== Drosophila melanogaster Exosome complex component RRP40 (Rrp40) ==

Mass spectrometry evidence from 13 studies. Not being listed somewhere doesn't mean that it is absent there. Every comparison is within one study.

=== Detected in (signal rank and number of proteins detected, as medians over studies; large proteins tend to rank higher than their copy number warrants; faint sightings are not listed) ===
* preblastoderm embryo extract	no. 700 of 2500 (1 study)
* S2R+ cells	no. 1100 of 4200 (1 study)
* S2 cells	no. 910 of 1400 (1 study)
* S2 cells (Drosophila melanogaster with Cricket paralysis virus)	no. 930 of 1400 (1 study)
* larva	no. 2200 of 5100 (2 studies, 1900 to 2500)
* prepupa	no. 2600 of 6900 (1 study)
* whole body	no. 2300 of 4900 (2 studies, 1700 to 2800)
* head	no. 3100 of 5800 (2 studies, 2500 to 3700)
* testis	no. 3400 of 5700 (1 study)

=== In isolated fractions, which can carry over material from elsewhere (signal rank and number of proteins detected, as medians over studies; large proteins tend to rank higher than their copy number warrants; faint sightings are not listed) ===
* L2-4 cells, chromatin	no. 470 of 3400 (1 study)
* embryo, nucleus	no. 490 of 3600 (1 study)
* L2-4 cells, final pellet	no. 610 of 3300 (1 study)
* L2-4 cells, cytoplasm	no. 650 of 3300 (1 study)
* L2-4 cells, soluble nuclear extract	no. 780 of 3800 (1 study)
* L2-4 cells, membranes	no. 810 of 3900 (1 study)

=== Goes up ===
* dissected guts of adult male Drosophila melanogaster | P. entomophila infection (6 h) vs uninfected | 1.9× (n=5)
* dissected guts of adult male Drosophila melanogaster | P. entomophila infection (16 h) vs uninfected | 2.8× (n=5)
* dissected guts of adult female Drosophila melanogaster | P. entomophila infection (16 h) vs uninfected | 3× (n=5)

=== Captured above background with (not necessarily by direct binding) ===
* anti-FLAG pull-downs from Drosophila melanogaster OSCs expressing Shu-FLAG vs anti-FLAG pull-downs from Drosophila melanogaster OSCs expressing luciferase-FLAG | Shu-FLAG pull-down vs luciferase-FLAG pull-down | quantified only in Shu-FLAG (n=3)